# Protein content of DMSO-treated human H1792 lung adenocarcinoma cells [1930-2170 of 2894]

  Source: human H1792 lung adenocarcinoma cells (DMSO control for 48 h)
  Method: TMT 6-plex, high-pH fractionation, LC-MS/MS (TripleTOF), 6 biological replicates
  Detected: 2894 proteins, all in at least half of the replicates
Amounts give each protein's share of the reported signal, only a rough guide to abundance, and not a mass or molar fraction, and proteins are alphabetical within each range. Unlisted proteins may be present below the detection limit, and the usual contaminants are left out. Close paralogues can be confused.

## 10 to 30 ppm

| gene | accession | description |
| --- | --- | --- |
| AAAS | Q9NRG9 | Aladin |
| ABR | Q12979 | Active breakpoint cluster region-related protein |
| ACADSB | P45954 | Short/branched chain specific acyl-CoA dehydrogenase, mitochondrial |
| ACTR10 | Q9NZ32 | Actin-related protein 10 |
| ADI1 | Q9BV57 | Acireductone dioxygenase |
| ADISSP | Q9GZN8 | Adipose-secreted signaling protein |
| AHNAK2 | Q8IVF2 | Protein AHNAK2 |
| AKAP8L | Q9ULX6 | A-kinase anchor protein 8-like |
| ALDH1A3 | P47895 | Retinaldehyde dehydrogenase 3 |
| APIP | Q96GX9 | Methylthioribulose-1-phosphate dehydratase |
| APOL2 | Q9BQE5 | Apolipoprotein L2 |
| ARF6 | P62330 | ADP-ribosylation factor 6 |
| ARL2 | P36404 | ADP-ribosylation factor-like protein 2 |
| ARPIN | Q7Z6K5 | Arpin |
| ATP1B3 | P54709 | Sodium/potassium-transporting ATPase subunit beta-3 |
| ATP6V1B2/ATP6V1B1 | P21281 | V-type proton ATPase subunit B, brain isoform |
| BCAR1 | P56945 | Breast cancer anti-estrogen resistance protein 1 |
| BCL2L1 | Q07817 | Bcl-2-like protein 1 |
| BMI1 | P35226 | Polycomb complex protein BMI-1 |
| BMS1 | Q14692 | Ribosome biogenesis protein BMS1 homolog |
| BRAT1 | Q6PJG6 | Integrator complex assembly factor BRAT1 |
| BSG | P35613 | Basigin |
| CALB2 | P22676 | Calretinin |
| CAMK1/CAMK1D | Q14012 | Calcium/calmodulin-dependent protein kinase type 1 |
| CAMK2D | Q13557 | Calcium/calmodulin-dependent protein kinase type II subunit delta |
| CAMK2G | Q13555 | Calcium/calmodulin-dependent protein kinase type II subunit gamma |
| CAMSAP1 | Q5T5Y3 | Calmodulin-regulated spectrin-associated protein 1 |
| CARMIL1 | Q5VZK9 | F-actin-uncapping protein LRRC16A |
| CAV1 | E9PCT5 | Caveolin |
| CCDC12 | Q8WUD4 | Coiled-coil domain-containing protein 12 |
| CERT1 | Q9Y5P4 | Ceramide transfer protein |
| CETN2 | P41208 | Centrin-2 |
| CFDP1 | Q9UEE9 | Craniofacial development protein 1 |
| CHD1 | O14646 | Chromodomain-helicase-DNA-binding protein 1 |
| CHID1 | Q9BWS9 | Chitinase domain-containing protein 1 |
| CHMP2A | O43633 | Charged multivesicular body protein 2a |
| COG8 | Q96MW5 | Conserved oligomeric Golgi complex subunit 8 |
| COMMD4 | Q9H0A8 | COMM domain-containing protein 4 |
| COMMD6 | Q7Z4G1 | COMM domain-containing protein 6 |
| COPG2 | Q9UBF2 | Coatomer subunit gamma-2 |
| CRNKL1 | Q9BZJ0 | Crooked neck-like protein 1 |
| CSNK2A2 | P19784 | Casein kinase II subunit alpha' |
| CTH | P32929 | Cystathionine gamma-lyase |
| CTSA | P10619 | Lysosomal protective protein |
| CTSB | P07858 | Cathepsin B |
| CUSTOS | Q96C57 | Protein CUSTOS |
| CZIB | Q9NWV4 | CXXC motif containing zinc binding protein |
| DDX54 | Q8TDD1 | ATP-dependent RNA helicase DDX54 |
| DIMT1 | Q9UNQ2 | Dimethyladenosine transferase |
| DIS3 | Q9Y2L1 | Exosome complex exonuclease RRP44 |
| DNAJC13 | O75165 | DnaJ homolog subfamily C member 13 |
| DUS3L | Q96G46 | tRNA-dihydrouridine(47) synthase [NAD(P)(+)]-like |
| DYNLT1 | P63172 | Dynein light chain Tctex-type 1 |
| EIF1 | P41567 | Eukaryotic translation initiation factor 1 |
| EIF4EBP1 | Q13541 | Eukaryotic translation initiation factor 4E-binding protein 1 |
| EIF4G3 | O43432 | Eukaryotic translation initiation factor 4 gamma 3 |
| ENOPH1 | Q9UHY7 | Enolase-phosphatase E1 |
| ENY2 | Q9NPA8 | Transcription and mRNA export factor ENY2 |
| EPS8 | Q12929 | Epidermal growth factor receptor kinase substrate 8 |
| EXOC2 | Q96KP1 | Exocyst complex component 2 |
| EXOSC1 | Q9Y3B2 | Exosome complex component CSL4 |
| EXOSC2 | Q13868 | Exosome complex component RRP4 |
| FAHD1 | Q6P587 | Oxaloacetate tautomerase FAHD1, mitochondrial |
| FAM120A | Q9NZB2 | Constitutive coactivator of PPAR-gamma-like protein 1 |
| FKBP14 | Q9NWM8 | Peptidyl-prolyl cis-trans isomerase FKBP14 |
| FKBP1A | P62942 | Peptidyl-prolyl cis-trans isomerase FKBP1A |
| FLAD1 | Q8NFF5 | FAD synthase |
| FN1 | P02751 | Fibronectin |
| FNTB | P49356 | Protein farnesyltransferase subunit beta |
| FXR2 | P51116 | RNA-binding protein FXR2 |
| FYCO1 | Q9BQS8 | FYVE and coiled-coil domain-containing protein 1 |
| GALNT2 | Q10471 | Polypeptide N-acetylgalactosaminyltransferase 2 |
| GATAD2B | Q8WXI9 | Transcriptional repressor p66-beta |
| GBA1 | P04062 | Lysosomal acid glucosylceramidase |
| GLRX | P35754 | Glutaredoxin-1 |
| GLYR1 | Q49A26 | Cytokine-like nuclear factor N-PAC |
| GMPPB | Q9Y5P6 | Mannose-1-phosphate guanylyltransferase catalytic subunit beta |
| GNL1 | P36915 | Guanine nucleotide-binding protein-like 1 |
| GNL2 | Q13823 | Nucleolar GTP-binding protein 2 |
| GRSF1 | Q12849 | G-rich sequence factor 1 |
| HDAC7 | Q8WUI4 | Histone deacetylase 7 |
| HINT2 | Q9BX68 | Adenosine 5'-monophosphoramidase HINT2 |
| HLA-A | P04439 | HLA class I histocompatibility antigen, A alpha chain |
| HNRNPH2 | P55795 | Heterogeneous nuclear ribonucleoprotein H2 |
| HYPK | Q9NX55 | Huntingtin-interacting protein K |
| IDH3A | P50213 | Isocitrate dehydrogenase [NAD] subunit alpha, mitochondrial |
| INF2 | Q27J81 | Inverted formin-2 |
| IPO8 | O15397 | Importin-8 |
| ITCH/WWP1 | Q96J02 | E3 ubiquitin-protein ligase Itchy homolog |
| ITGA3 | P26006 | Integrin alpha-3 |
| KDM3B | Q7LBC6 | Lysine-specific demethylase 3B |
| KEAP1 | Q14145 | Kelch-like ECH-associated protein 1 |
| LIG3 | P49916 | DNA ligase 3 |
| LRRC40 | Q9H9A6 | Leucine-rich repeat-containing protein 40 |
| LRRFIP2 | Q9Y608 | Leucine-rich repeat flightless-interacting protein 2 |
| LYAR | Q9NX58 | Cell growth-regulating nucleolar protein |
| LYPLA1 | O75608 | Acyl-protein thioesterase 1 |
| LYPLAL1 | Q5VWZ2 | Lysophospholipase-like protein 1 |
| LZIC | Q8WZA0 | Protein LZIC |
| MAD1L1 | Q9Y6D9 | Mitotic spindle assembly checkpoint protein MAD1 |
| MAN2B1 | O00754 | Lysosomal alpha-mannosidase |
| MAP2 | P11137 | Microtubule-associated protein 2 |
| MAP4K4 | O95819 | Mitogen-activated protein kinase kinase kinase kinase 4 |
| MAP7D1 | Q3KQU3 | MAP7 domain-containing protein 1 |
| MDC1 | Q14676 | Mediator of DNA damage checkpoint protein 1 |
| MED17 | Q9NVC6 | Mediator of RNA polymerase II transcription subunit 17 |
| MED24 | O75448 | Mediator of RNA polymerase II transcription subunit 24 |
| MFAP1 | P55081 | Microfibrillar-associated protein 1 |
| MKLN1 | Q9UL63 | Muskelin |
| MLH1 | P40692 | DNA mismatch repair protein Mlh1 |
| MORF4L2 | Q15014 | Mortality factor 4-like protein 2 |
| MPI | P34949 | Mannose-6-phosphate isomerase |
| MRI1 | Q9BV20 | Methylthioribose-1-phosphate isomerase |
| MRPL22 | Q9NWU5 | Large ribosomal subunit protein uL22m |
| MRPL50 | Q8N5N7 | Large ribosomal subunit protein mL50 |
| MRPS16 | Q9Y3D3 | Small ribosomal subunit protein bS16m |
| MRPS31 | Q92665 | Small ribosomal subunit protein mS31 |
| MRPS6 | P82932 | Small ribosomal subunit protein bS6m |
| MTCH2 | Q9Y6C9 | Mitochondrial carrier homolog 2 |
| MYG1 | Q9HB07 | MYG1 exonuclease |
| N4BP1 | O75113 | NEDD4-binding protein 1 |
| NBN | O60934 | Nibrin |
| NCOR2 | Q9Y618 | Nuclear receptor corepressor 2 |
| NDUFA13 | Q9P0J0 | NADH dehydrogenase [ubiquinone] 1 alpha subcomplex subunit 13 |
| NEK9 | Q8TD19 | Serine/threonine-protein kinase Nek9 |
| NFIC | P08651 | Nuclear factor 1 C-type |
| NIPSNAP3A | Q9UFN0 | Protein NipSnap homolog 3A |
| NOL6 | Q9H6R4 | Nucleolar protein 6 |
| NSUN5 | Q96P11 | 28S rRNA (cytosine-C(5))-methyltransferase |
| NUBP1/ADGB | P53384 | Cytosolic Fe-S cluster assembly factor NUBP1 |
| NUP37 | Q8NFH4 | Nucleoporin Nup37 |
| NUP54 | Q7Z3B4 | Nucleoporin p54 |
| NUP62 | P37198 | Nuclear pore glycoprotein p62 |
| NUP88 | Q99567 | Nuclear pore complex protein Nup88 |
| OAS3 | Q9Y6K5 | 2'-5'-oligoadenylate synthase 3 |
| OSBPL11/OSBPL10 | Q9BXB4 | Oxysterol-binding protein-related protein 11 |
| P4HA2 | O15460 | Prolyl 4-hydroxylase subunit alpha-2 |
| PAAF1 | Q9BRP4 | Proteasomal ATPase-associated factor 1 |
| PATL1 | Q86TB9 | Protein PAT1 homolog 1 |
| PBK | Q96KB5 | Lymphokine-activated killer T-cell-originated protein kinase |
| PCYOX1 | Q9UHG3 | Prenylcysteine oxidase 1 |
| PCYT2 | Q99447 | Ethanolamine-phosphate cytidylyltransferase |
| PDCL3 | Q9H2J4 | Phosducin-like protein 3 |
| PDXDC1/PDXDC2P | Q6P996 | Pyridoxal-dependent decarboxylase domain-containing protein 1 |
| PEF1 | Q9UBV8 | Peflin |
| PGM3 | O95394 | Phosphoacetylglucosamine mutase |
| PHAX | Q9H814 | Phosphorylated adapter RNA export protein |
| PHPT1 | Q9NRX4 | 14 kDa phosphohistidine phosphatase |
| PIN4 | Q9Y237 | Peptidyl-prolyl cis-trans isomerase NIMA-interacting 4 |
| PLA2G4A | P47712 | Cytosolic phospholipase A2 |
| PLBD2 | Q8NHP8 | Putative phospholipase B-like 2 |
| PLEKHA5 | Q9HAU0 | Pleckstrin homology domain-containing family A member 5 |
| POLDIP3 | Q9BY77 | Polymerase delta-interacting protein 3 |
| POLR1D | P0DPB5 | Protein POLR1D, isoform 2 |
| POLR2E | P19388 | DNA-directed RNA polymerases I, II, and III subunit RPABC1 |
| POLR2H | P52434 | DNA-directed RNA polymerases I, II, and III subunit RPABC3 |
| PPIG | Q13427 | Peptidyl-prolyl cis-trans isomerase G |
| PPWD1 | Q96BP3 | Peptidylprolyl isomerase domain and WD repeat-containing protein 1 |
| PRCP | P42785 | Lysosomal Pro-X carboxypeptidase |
| PROCR | Q9UNN8 | Endothelial protein C receptor |
| PRPSAP2 | O60256 | Phosphoribosyl pyrophosphate synthase-associated protein 2 |
| PSMB8 | P28062 | Proteasome subunit beta type-8 |
| PSMB9 | P28065 | Proteasome subunit beta type-9 |
| PTBP3 | O95758 | Polypyrimidine tract-binding protein 3 |
| PURA | Q00577 | Transcriptional activator protein Pur-alpha |
| PYCR3 | Q53H96 | Pyrroline-5-carboxylate reductase 3 |
| RABEP1 | Q15276 | Rab GTPase-binding effector protein 1 |
| RBFOX1/RBFOX2 | Q9NWB1 | RNA binding protein fox-1 homolog 1 |
| RBM7 | Q9Y580 | RNA-binding protein 7 |
| RFC4 | P35249 | Replication factor C subunit 4 |
| RIC8A | Q9NPQ8 | Chaperone Ric-8A |
| RIF1 | Q5UIP0 | Telomere-associated protein RIF1 |
| RNF213 | Q63HN8 | E3 ubiquitin-protein ligase RNF213 |
| RNGTT | O60942 | mRNA-capping enzyme |
| RPP40 | O75818 | Ribonuclease P protein subunit p40 |
| RRP9 | O43818 | U3 small nucleolar RNA-interacting protein 2 |
| RTF1 | Q92541 | RNA polymerase-associated protein RTF1 homolog |
| RTN4 | Q9NQC3 | Reticulon-4 |
| SCFD2 | Q8WU76 | Sec1 family domain-containing protein 2 |
| SCYL1 | Q96KG9 | N-terminal kinase-like protein |
| SDAD1 | Q9NVU7 | Protein SDA1 homolog |
| SDCBP | O00560 | Syntenin-1 |
| SDF2 | Q99470 | Stromal cell-derived factor 2 |
| SEC24D | O94855 | Protein transport protein Sec24D |
| SH3GLB1 | Q9Y371 | Endophilin-B1 |
| SHMT1 | P34896 | Serine hydroxymethyltransferase, cytosolic |
| SLC1A5 | Q15758 | Neutral amino acid transporter B(0) |
| SLC35F6 | Q8N357 | Solute carrier family 35 member F6 |
| SLX9 | Q9NSI2 | Ribosome biogenesis protein SLX9 homolog |
| SNRPF | P62306 | Small nuclear ribonucleoprotein F |
| SNW1 | Q13573 | SNW domain-containing protein 1 |
| SNX9 | Q9Y5X1 | Sorting nexin-9 |
| SPC25 | Q9HBM1 | Kinetochore protein Spc25 |
| SPECC1L | Q69YQ0 | Cytospin-A |
| SRA1 | Q9HD15 | Steroid receptor RNA activator 1 |
| SRXN1 | Q9BYN0 | Sulfiredoxin-1 |
| SSR1 | P43307 | Translocon-associated protein subunit alpha |
| SSR4 | P51571 | Translocon-associated protein subunit delta |
| STK26 | Q9P289 | Serine/threonine-protein kinase 26 |
| SUCLG2 | Q96I99 | Succinate--CoA ligase [GDP-forming] subunit beta, mitochondrial |
| SURF4 | O15260 | Surfeit locus protein 4 |
| SVIL | O95425 | Supervillin |
| SWAP70 | Q9UH65 | Switch-associated protein 70 |
| SYMPK | Q92797 | Symplekin |
| TBC1D4 | O60343 | TBC1 domain family member 4 |
| TBCD | Q9BTW9 | Tubulin-specific chaperone D |
| TBL3 | Q12788 | Transducin beta-like protein 3 |
| TERF2 | Q15554 | Telomeric repeat-binding factor 2 |
| THOC1 | Q96FV9 | THO complex subunit 1 |
| TIGAR | Q9NQ88 | Fructose-2,6-bisphosphatase TIGAR |
| TIMM8A | O60220 | Mitochondrial import inner membrane translocase subunit Tim8 A |
| TMED7 | Q9Y3B3 | Transmembrane emp24 domain-containing protein 7 |
| TMED9 | Q9BVK6 | Transmembrane emp24 domain-containing protein 9 |
| TOP2B | Q02880 | DNA topoisomerase 2-beta |
| TP53RK | Q96S44 | EKC/KEOPS complex subunit TP53RK |
| TPMT | P51580 | Thiopurine S-methyltransferase |
| TRAPPC11 | Q7Z392 | Trafficking protein particle complex subunit 11 |
| TRIP12 | Q14669 | E3 ubiquitin-protein ligase TRIP12 |
| TRMT10C | Q7L0Y3 | tRNA methyltransferase 10 homolog C |
| TRMT2A | Q8IZ69 | tRNA (uracil-5-)-methyltransferase homolog A |
| TRNT1 | Q96Q11 | CCA tRNA nucleotidyltransferase 1, mitochondrial |
| TSC22D4 | Q9Y3Q8 | TSC22 domain family protein 4 |
| TTI2 | Q6NXR4 | TELO2-interacting protein 2 |
| UBE2C | O00762 | Ubiquitin-conjugating enzyme E2 C |
| UBE2E1 | P51965 | Ubiquitin-conjugating enzyme E2 E1 |
| UBE2G2 | P60604 | Ubiquitin-conjugating enzyme E2 G2 |
| UBE3C | Q15386 | Ubiquitin-protein ligase E3C |
| UBQLN4 | Q9NRR5 | Ubiquilin-4 |
| UQCRH/UQCRHL | P07919 | Cytochrome b-c1 complex subunit 6, mitochondrial |
| USP24 | Q9UPU5 | Ubiquitin carboxyl-terminal hydrolase 24 |
| UTP15 | Q8TED0 | U3 small nucleolar RNA-associated protein 15 homolog |
| UTRN | P46939 | Utrophin |
| VAMP3 | Q15836 | Vesicle-associated membrane protein 3 |
| VPS25 | Q9BRG1 | Vacuolar protein-sorting-associated protein 25 |
| WASHC5 | Q12768 | WASH complex subunit 5 |
| WDR4 | P57081 | tRNA (guanine-N(7)-)-methyltransferase non-catalytic subunit WDR4 |
| WDR91 | A4D1P6 | WD repeat-containing protein 91 |
| XRCC1 | P18887 | DNA repair protein XRCC1 |
| ZGPAT | Q8N5A5 | Zinc finger CCCH-type with G patch domain-containing protein |
| ZNF326 | Q5BKZ1 | DBIRD complex subunit ZNF326 |
| ZNRD2 | O60232 | Protein ZNRD2 |